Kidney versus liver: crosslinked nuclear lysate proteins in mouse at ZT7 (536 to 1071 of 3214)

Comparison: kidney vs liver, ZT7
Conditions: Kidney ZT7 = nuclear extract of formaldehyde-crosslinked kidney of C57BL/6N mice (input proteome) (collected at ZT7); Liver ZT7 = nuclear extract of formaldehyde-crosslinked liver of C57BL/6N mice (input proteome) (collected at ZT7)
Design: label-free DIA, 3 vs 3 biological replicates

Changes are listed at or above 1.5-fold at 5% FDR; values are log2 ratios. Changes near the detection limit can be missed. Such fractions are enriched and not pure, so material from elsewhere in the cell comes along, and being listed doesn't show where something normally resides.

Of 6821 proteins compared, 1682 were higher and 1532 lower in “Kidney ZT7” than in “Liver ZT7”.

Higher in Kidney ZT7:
Symbol	Log2 ratio	Replicates agreeing
Enpp6	+2.9	3/3
Arhgdia	+2.9	3/3
Ndufb2	+2.8	3/3
Cst3	+2.8	3/3
Cryzl2	+2.8	3/3
Cox5b	+2.8	3/3
Msrb2	+2.8	3/3
Gstt2	+2.8	3/3
Ehd4	+2.8	3/3
Egfl7	+2.7	3/3
Ank3	+2.7	3/3
Slc25a4	+2.7	3/3
Col4a3	+2.7	3/3
Bag2	+2.7	3/3
Aadat	+2.7	3/3
Idh3a	+2.7	3/3
Plekhb2	+2.7	3/3
Map2	+2.7	3/3
Pde4c	+2.7	3/3
Fut8	+2.7	3/3
Ndufv3	+2.7	3/3
Nutf2	+2.6	3/3
S100a4	+2.6	3/3
Pea15	+2.6	3/3
Pkm	+2.6	3/3
Akr1b1	+2.6	3/3
Mmrn2	+2.6	3/3
Atp6ap1	+2.6	3/3
Ppp1r2	+2.6	3/3
Hspa12a	+2.6	3/3
Ndufv2	+2.6	3/3
Ndufb7	+2.6	3/3
Cavin3	+2.6	3/3
Hdgfl3	+2.6	3/3
Cfap45	+2.6	3/3
Gdi1	+2.6	3/3
Col6a2	+2.6	3/3
Ndufb1	+2.6	3/3
Ndufb10	+2.6	3/3
Fhl1	+2.6	3/3
Prdx5	+2.6	3/3
Pebp1	+2.6	3/3
Ndufs8	+2.6	3/3
Gas2	+2.6	3/3
Cndp2	+2.6	3/3
Stx7	+2.6	3/3
Cep68	+2.6	3/3
Slc4a4	+2.6	3/3
Tubb6	+2.6	3/3
Capg	+2.6	3/3
Csrp1	+2.6	3/3
Plvap	+2.6	3/3
Cavin1	+2.6	3/3
Rab11fip5	+2.6	3/3
Specc1	+2.6	3/3
Tpd52	+2.5	3/3
Sh3tc1	+2.5	3/3
Tcp11l1	+2.5	3/3
Itih5	+2.5	3/3
Cryz	+2.5	3/3
Mdh1	+2.5	3/3
Cnn2	+2.5	3/3
Ndufa8	+2.5	3/3
Rilpl1	+2.5	3/3
Acsm3	+2.5	3/3
Dnph1	+2.5	3/3
Ppa2	+2.5	3/3
Pdp1	+2.5	3/3
Abracl	+2.5	3/3
Lmod1	+2.5	3/3
Vdac1	+2.5	3/3
Pdlim4	+2.5	3/3
Col1a1	+2.5	3/3
Mme	+2.5	3/3
Aprt	+2.5	3/3
Col4a2	+2.5	3/3
Ak4	+2.5	3/3
Plekhg3	+2.5	3/3
Ndufab1	+2.5	3/3
Psph	+2.5	3/3
Ogn	+2.5	3/3
S100a10	+2.4	3/3
Ndel1	+2.4	3/3
Sult1d1	+2.4	3/3
Dbn1	+2.4	3/3
Arhgef16	+2.4	3/3
Kgd4	+2.4	3/3
Ndufa7	+2.4	3/3
Nucb2	+2.4	3/3
Pip4k2c	+2.4	3/3
Col6a3	+2.4	3/3
Ndufb9	+2.4	3/3
Klc2	+2.4	3/3
Ddah2	+2.4	3/3
Gk	+2.4	3/3
Pdlim3	+2.4	3/3
Gnpda1	+2.4	3/3
Dynlt1	+2.4	3/3
Add1	+2.4	3/3
Add3	+2.4	3/3
Ndufb6	+2.4	3/3
Fhit	+2.4	3/3
Adissp	+2.4	3/3
Anpep	+2.4	3/3
Nudt2	+2.4	3/3
Ccdc90b	+2.4	3/3
Bid	+2.3	3/3
Amacr	+2.3	3/3
Gmfb	+2.3	3/3
Pard3b	+2.3	3/3
Sigirr	+2.3	3/3
Ndufa13	+2.3	3/3
Clybl	+2.3	3/3
Ndufb4	+2.3	3/3
Chchd7	+2.3	3/3
Acta1	+2.3	3/3
Pfkp	+2.3	3/3
Sod3	+2.3	3/3
Ndufs6	+2.3	3/3
Atp1a1	+2.3	3/3
Adamtsl4	+2.3	3/3
Uqcrh	+2.3	3/3
Relb	+2.3	3/3
Ddah1	+2.2	3/3
Lgals3	+2.2	3/3
Cav1	+2.2	3/3
Brms1l	+2.2	3/3
Serpinb1a	+2.2	3/3
Lmtk2	+2.2	3/3
Arhgap1	+2.2	3/3
Clip2	+2.2	3/3
Ndufa12	+2.2	3/3
Arhgap18	+2.2	3/3
Ndufs4	+2.2	3/3
Guk1	+2.2	3/3
Paox	+2.2	3/3
Lrpap1	+2.2	3/3
Ndufs5	+2.2	3/3
Reep5	+2.2	3/3
Sdc4	+2.2	3/3
Thbd	+2.2	3/3
Lamtor5	+2.2	3/3
Acy1	+2.2	3/3
Apoa4	+2.2	3/3
Cox17	+2.2	3/3
Mpp7	+2.2	3/3
Lamtor1	+2.2	3/3
Ndufs3	+2.2	3/3
Myh10	+2.2	3/3
Ankib1	+2.2	3/3
Snx1	+2.2	3/3
Igfbp5	+2.2	3/3
Fahd2a	+2.2	3/3
Aco2	+2.2	3/3
Uqcrb	+2.2	3/3
Itga8	+2.2	3/3
Akr1b7	+2.2	3/3
Bpnt1	+2.2	3/3
Coq9	+2.2	3/3
Acot2	+2.2	3/3
Pawr	+2.1	3/3
Hbb-bs	+2.1	3/3
Col4a1	+2.1	3/3
Septin6	+2.1	3/3
Bckdk	+2.1	3/3
Nes	+2.1	3/3
Sdc2	+2.1	3/3
Atpaf1	+2.1	3/3
Sdhaf2	+2.1	3/3
Apoo	+2.1	3/3
Ywhaz	+2.1	3/3
Niban2	+2.1	3/3
Ndufa6	+2.1	3/3
Tpt1	+2.1	3/3
Gsn	+2.1	3/3
Acad12	+2.1	3/3
Pkp4	+2.1	3/3
Tango2	+2.1	3/3
Ap1s3	+2.1	3/3
Exoc3l2	+2.1	3/3
Ndufa2	+2.1	3/3
Ca2	+2.1	3/3
Amdhd2	+2.1	3/3
Ptgr2	+2.1	3/3
Lama4	+2.1	3/3
Snx6	+2.1	3/3
Atp5f1b	+2.1	3/3
Ddo	+2.1	3/3
Arpin	+2.1	3/3
Ndufa5	+2.1	3/3
Mcrip2	+2.1	3/3
Snx12	+2.1	3/3
Fkbp9	+2.1	3/3
Isca2	+2.1	3/3
Gng12	+2.0	3/3
Pdhb	+2.0	3/3

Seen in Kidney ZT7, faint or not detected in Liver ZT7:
Gene	Replicates detected
Slc12a6	3/3
Folh1	3/3
Adgrg1	3/3
Cd34	3/3
Cx3cl1	3/3
Slc51b	3/3
Ap1m2	3/3
Tanc2	3/3
Ly6e	3/3
Gulp1	3/3
Plin4	3/3
Mgl2	3/3
Ppp1r1b	3/3
Arhgap22	3/3
Kcnj10	3/3
Tmod1	3/3
Slc8a1	3/3
Phc1	3/3
Ugt8	3/3
Cyfip2	3/3
Clcnkb	3/3
Lxn	3/3
Gpc1	3/3
Afap1	3/3
Bspry	3/3
Afap1l1	3/3
Lrrc66	3/3
Spon1	3/3
Slc22a6	3/3
Tbc1d22b	3/3
Olfml3	3/3
Naaa	3/3
Sbspon	3/3
Gpm6a	3/3
Lyz1	3/3
Tmem72	3/3
Eps8l1	3/3
Mogat1	3/3
Kazn	3/3
BC034090	3/3
Eva1b	3/3
Ubl3	3/3
Kcnj1	3/3
Evc	3/3
Ace	3/3
Zbed3	3/3
Ppp1r16b	3/3
Srcin1	3/3
Dusp9	3/3
Rph3al	3/3
B9d1	3/3
Fkbp10	3/3
Mfsd4b5	3/3
Upk1a	3/3
Emid1	3/3
Smarcd3	3/3
Kcnj16	3/3
Cwh43	3/3
Lamp1	3/3
Slc5a11	3/3
Cebpzos	3/3
Xpnpep2	3/3
Thy1	3/3
Lrrk2	3/3
Jam3	3/3
Cd200	3/3
Crebrf	3/3
Ccdc160	3/3
Esrrg	3/3
Col5a1	3/3
Sorl1	3/3
Ggps1	3/3
Adprs	3/3
Pou3f3	3/3
Tspan33	3/3
Ddr1	3/3
Tsc22d4	3/3
Spint1	3/3
Tmigd1	3/3
Mcf2l	3/3
Tppp3	3/3
Hsd3b2	3/3
Sema4d	3/3
Bst1	3/3
Emb	3/3
Prr15	3/3
Tmem65	3/3
Igf2bp1	3/3
Sgce	3/3
Rhbdf1	3/3
Aoc1l3	3/3
Ift74	3/3
Tulp3	3/3
Fgd3	3/3
Mecom	3/3
Upk2	3/3
Kcnab2	3/3
Lrrc19	3/3
P3h2	3/3
Cuedc1	3/3
Loxl1	3/3
St6galnac2	3/3
Fam107a	3/3
Fundc2	3/3
Nexn	3/3
Ak5	3/3
Mindy2	3/3
Spire1	3/3
Espn	3/3
Upk1b	3/3
Ccn2	3/3
Tfcp2l1	3/3
Slc7a8	3/3

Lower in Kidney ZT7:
Gene name	Log2 ratio	Replicates agreeing
Adh1	-3.0	3/3
Ido2	-2.9	3/3
Mrc1	-2.9	3/3
Rab32	-2.9	2/2
Gpam	-2.9	3/3
Vkorc1	-2.9	3/3
Stat2	-2.9	3/3
Sntb1	-2.9	3/3
Gale	-2.9	3/3
Sqle	-2.8	3/3
Mogs	-2.8	3/3
Dad1	-2.8	3/3
Kdelr2	-2.8	2/2
Sdc1	-2.7	3/3
Ca8	-2.7	2/2
Nfix	-2.7	3/3
Inf2	-2.7	3/3
C2cd2	-2.7	3/3
Gbe1	-2.7	3/3
Myo1b	-2.7	3/3
Cept1	-2.7	3/3
Dhx35	-2.6	3/3
Nostrin	-2.6	3/3
Tap1	-2.6	2/2
Igtp	-2.6	3/3
Tmem205	-2.6	3/3
Ephx1	-2.6	3/3
Ssr3	-2.6	2/2
Cyp2d9	-2.6	3/3
Epx	-2.6	3/3
Parp12	-2.6	3/3
Palmd	-2.6	3/3
Reep6	-2.6	2/2
Itga5	-2.6	3/3
Xdh	-2.5	2/2
Wrnip1	-2.5	3/3
Hsd17b7	-2.5	3/3
Phka1	-2.5	3/3
Tbl2	-2.5	3/3
Iqgap2	-2.5	3/3
Ugt2b36	-2.5	2/2
Loxl4	-2.5	3/3
Ssr4	-2.5	3/3
Lpgat1	-2.5	3/3
Acaca	-2.5	3/3
Snd1	-2.5	3/3
Tmbim6	-2.5	3/3
Zc3hav1	-2.4	3/3
Eno3	-2.4	2/2
Pmvk	-2.4	3/3
1600014C10Rik	-2.4	2/2
Gprin3	-2.4	3/3
Lrp1	-2.4	3/3
Cebpb	-2.4	2/2
Lrrc59	-2.4	3/3
Lsr	-2.4	3/3
Hsd3b6	-2.4	3/3
Sec63	-2.4	3/3
Thrsp	-2.4	3/3
Hsd17b12	-2.4	3/3
Mup2	-2.4	3/3
Pkp2	-2.4	3/3
Prodh2	-2.4	3/3
Dhrs7	-2.3	3/3
Atl2	-2.3	3/3
Shfl	-2.3	3/3
Lmf2	-2.3	3/3
Rpl18	-2.3	3/3
Slc29a1	-2.3	2/2
Syvn1	-2.3	2/2
Esrp2	-2.3	3/3
Padi2	-2.3	2/2
Ndrg2	-2.3	3/3
Card6	-2.3	3/3
Ldlr	-2.3	2/2
Akr1c18	-2.3	3/3
Slc25a1	-2.3	3/3
Acp5	-2.3	3/3
Cd47	-2.2	3/3
Grb14	-2.2	3/3
St7	-2.2	3/3
Rpn2	-2.2	3/3
Q5EBG8	-2.2	3/3
N4bp2l1	-2.2	3/3
Raph1	-2.2	3/3
Nmi	-2.2	3/3
Gsdmd	-2.2	3/3
Cdo1	-2.2	3/3
Ncoa4	-2.2	3/3
Nipsnap3b	-2.2	3/3
Ikzf4	-2.2	2/2
Dnajc22	-2.2	3/3
Phkb	-2.2	3/3
Srpra	-2.2	3/3
Cyp2a4	-2.2	3/3
Rpl26	-2.2	3/3
Decr2	-2.2	3/3
Ifi35	-2.2	3/3
Rpl14	-2.2	3/3
Mat2a	-2.2	3/3
Acsl1	-2.2	3/3
Fkbp11	-2.2	3/3
Hbp1	-2.2	3/3
Pgrmc1	-2.2	3/3
Urb2	-2.1	3/3
Pid1	-2.1	3/3
Dnaaf10	-2.1	2/2
Phka2	-2.1	3/3
Fam25a	-2.1	2/2
Stard13	-2.1	3/3
Lmf1	-2.1	3/3
Ifrd2	-2.1	2/2
Ces1	-2.1	3/3
Eif1a	-2.1	3/3
Plin5	-2.1	2/2
Rad17	-2.1	2/2
Rpl9	-2.1	3/3
Mgll	-2.1	3/3
Rpl28	-2.1	3/3
Ear6	-2.1	2/2
Dpys	-2.1	3/3
Cmas	-2.1	3/3
Rpl7a	-2.1	3/3
Sec24d	-2.1	3/3
Rpl35	-2.1	3/3
Prdx4	-2.1	3/3
Rpl36a	-2.1	3/3
Rpl30	-2.1	3/3
Rps8	-2.0	3/3
Rpl23	-2.0	3/3
Septin10	-2.0	3/3
Sec61b	-2.0	3/3
Rps3	-2.0	3/3
Skap2	-2.0	3/3
Gm12250	-2.0	3/3
Rpl18a	-2.0	3/3
Akr1c6	-2.0	3/3
Ddost	-2.0	3/3
Slc25a23	-2.0	3/3
Srprb	-2.0	3/3
Rpn1	-2.0	3/3
Spcs3	-2.0	3/3
Hsd3b3	-2.0	3/3
Rdh16f2	-2.0	3/3
Rps16	-2.0	3/3
A1cf	-2.0	3/3
Tmed5	-2.0	3/3
Recql5	-2.0	3/3
Tars1	-2.0	3/3
Rpl15	-2.0	3/3
Rpl13	-2.0	3/3
Mbl2	-2.0	3/3
Apex1	-2.0	3/3
Tecr	-2.0	3/3
Rps9	-2.0	3/3
Rps11	-2.0	3/3
Ei24	-2.0	3/3
Rps23	-2.0	3/3
Slc20a2	-2.0	2/2
Hdlbp	-2.0	3/3
Rps27l	-2.0	3/3
Ell	-2.0	3/3
Mtmr10	-2.0	2/2
Cers2	-2.0	3/3
Abtb2	-2.0	2/2
Rpl37a	-2.0	3/3
Tpp2	-1.9	3/3
Mocs1	-1.9	3/3
Usp40	-1.9	3/3
Rrbp1	-1.9	3/3
Kdm6a	-1.9	3/3
Tmem214	-1.9	3/3
Mvk	-1.9	3/3
Psmb8	-1.9	3/3
Adk	-1.9	3/3
Ssr1	-1.9	3/3
Itgb3	-1.9	2/2
Q9D9H8	-1.9	3/3
Sptbn2	-1.9	3/3
Akr1c19	-1.9	3/3
Gchfr	-1.9	3/3
Acat2	-1.9	3/3
Pbld2	-1.9	3/3
Abhd6	-1.9	3/3
Ldah	-1.9	3/3
Amfr	-1.9	3/3
Klhl25	-1.9	2/2
Rpl13a	-1.9	3/3
Tut7	-1.9	3/3
Tars3	-1.9	3/3
Rxra	-1.9	3/3
Dpy19l1	-1.9	3/3
Slco1b2	-1.9	2/2
Pde3a	-1.9	2/2

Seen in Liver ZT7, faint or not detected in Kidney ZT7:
Gene	Replicates detected
Slco2b1	3/3
Pxdc1	3/3
Stap2	3/3
Oasl2	3/3
Prkd3	3/3
Apol7a	3/3
Dnmbp	3/3
Tut4	3/3
Cd163	3/3
Gata4	3/3
Creb3l3	3/3
Tec	3/3
Znhit2	3/3
Onecut2	3/3
Osgepl1	3/3
Tram2	3/3
Khnyn	3/3
Hpse	3/3
Orai1	3/3
Slc31a1	3/3
Apaf1	3/3
Tceanc2	3/3
Slc39a4	3/3
Dnajc25	3/3
Ikbke	3/3
Slc6a12	3/3
Herc6	3/3
Cyp2c65	3/3
Tbc1d8	3/3
Fcn1	3/3
Rpf1	3/3
Lyst	3/3
Sult2a2	3/3